Dynll1, Dynein light chain 1, cytoplasmic, Rattus norvegicus [P63170]

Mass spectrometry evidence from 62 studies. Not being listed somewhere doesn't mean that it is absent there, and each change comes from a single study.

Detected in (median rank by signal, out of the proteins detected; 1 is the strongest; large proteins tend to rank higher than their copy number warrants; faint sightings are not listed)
• thymus; rank 120 of 3800 (1 study)
• cerebral cortex; rank 260 of 3900 (1 study)
• INS-1E cells; rank 420 of 10000 (1 study)
• spinal cord; rank 410 of 4900 (3 studies, 370 to 3000)
• cortical neurons; rank 450 of 4700 (1 study)
• lung; rank 500 of 5100 (3 studies, 260 to 840)
• bone marrow mesenchymal stromal cells; rank 660 of 7300 (1 study)
• testis; rank 440 of 3100 (3 studies, 200 to 970)
• neocortex; rank 470 of 3300 (1 study)
• trigeminal ganglion; rank 580 of 4800 (1 study)
• RCS cells; rank 500 of 3400 (1 study)
• brain; rank 630 of 3200 (7 studies, 160 to 1300)
• kidney; rank 800 of 5100 (3 studies, 740 to 1400)
• astrocytes; rank 700 of 3700 (1 study)
• ovary; rank 570 of 2400 (1 study)
• spleen; rank 610 of 2600 (1 study)
• heart ventricle; rank 600 of 2100 (1 study)
• medial prefrontal cortex; rank 870 of 4500 (1 study)
• hippocampus; rank 860 of 4200 (10 studies, middle half 560 to 1200)
• primitive heart tube; rank 1100 of 7100 (1 study)
• right ventricle; rank 1000 of 5300 (1 study)
• INS-1 cells; rank 950 of 4600 (1 study)
• NR8383 cells; rank 1100 of 6000 (1 study)
• left atrium; rank 1100 of 5600 (1 study)
• right atrium; rank 1100 of 5700 (1 study)
• frontal cortex; rank 1100 of 5800 (2 studies, 150 to 2000)
• INS-1 832/13 cells; rank 820 of 3200 (1 study)
• spinal dorsal horn; rank 620 of 1700 (1 study)
• atrial cardiomyocytes; rank 1000 of 4400 (1 study)
• skeletal muscle; rank 840 of 2600 (2 studies, 440 to 1200)
• visual cortex; rank 740 of 1900 (1 study)
• heart primordium; rank 1500 of 7200 (1 study)
• submandibular gland; rank 1400 of 4700 (1 study)
• left ventricle; rank 1500 of 5400 (1 study)
• oligodendrocyte precursor cells; rank 1200 of 3400 (1 study)
• cardiomyocytes; rank 1300 of 4000 (3 studies, 370 to 2200)
• blood; rank 890 of 1400 (1 study)
• cardiomyocyte-neuron co-culture; rank 1300 of 2500 (1 study)
• spermatids; rank 1700 of 4200 (1 study)
• PC12 cells; rank 1700 of 3700 (2 studies, 700 to 2600)
• cardiac fibroblasts; rank 1500 of 2800 (1 study)
• neurointermediate lobe of pituitary; rank 2600 of 7400 (2 studies, 2000 to 3100)
• spermatocytes; rank 2000 of 4300 (1 study)
• nucleus accumbens; rank 2200 of 4600 (1 study)
• heart left ventricle; rank 1900 of 3300 (1 study)
• cerebellar white matter; rank 2800 of 4900 (1 study)
• heart; rank 3200 of 6400 (3 studies, 580 to 3600)
• Sertoli cells; rank 2800 of 4400 (1 study)

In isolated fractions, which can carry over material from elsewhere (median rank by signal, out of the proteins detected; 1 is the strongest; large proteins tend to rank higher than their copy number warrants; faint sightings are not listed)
• spermatids, manchette; rank 50 of 1700 (1 study)
• INS-1E cells, nucleus; rank 330 of 9300 (1 study)
• INS-1E cells, cytoplasm; rank 330 of 6800 (1 study)
• INS-1E cells, membranes; rank 600 of 9300 (1 study)
• L6 myoblasts, membranes; rank 1600 of 6200 (1 study)
• frontal cortex, synaptosomes; rank 1900 of 6700 (1 study)

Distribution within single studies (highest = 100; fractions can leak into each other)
• brain 100, testis 74, skeletal muscle 37, lung 30, down to liver 12
• testis 100, lung 47, skeletal muscle 28, kidney 27
• fractions of INS-1E cells: nucleus 100, cytoplasm 86, whole 45, membranes 30

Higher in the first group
• 3 days of differentiation vs undifferentiated myoblasts [membrane-enriched fraction of rat L6 myoblast cell line differentiated into myotubes]: 1.4-fold (n=3)
• 7-day myotubes vs undifferentiated myoblasts [membrane-enriched fraction of rat L6 myoblast cell line differentiated into myotubes]: 1.6-fold (n=3)

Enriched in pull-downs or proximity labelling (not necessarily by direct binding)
• AKAP2 immunoprecipitation vs control IgG [anti-AKAP2 immunoprecipitations from primary rat cardiac fibroblasts]: quantified only in AKAP2 IP (n=3)

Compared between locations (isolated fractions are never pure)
• synaptic vesicle fraction vs synaptosome fraction [Rattus norvegicus brain]: 7.8-fold lower (n=3)
• brain vs liver [Rattus norvegicus]: 3.8-fold higher (n=3)
• membrane fraction vs total lysate [Rattus norvegicus INS-1E cells]: 1.8-fold lower (n=3)
• nucleus vs total lysate [Rattus norvegicus INS-1E cells]: 2.1-fold higher (n=3)
• liver vs brain [Rattus norvegicus]: 8.7-fold lower (n=8, technical repeats)
• lung vs kidney [Rattus norvegicus]: 1.6-fold higher (n=4)
• testis vs kidney [Rattus norvegicus]: 3.8-fold higher (n=4)
• testis vs liver [Rattus norvegicus]: 4.4-fold higher (n=3)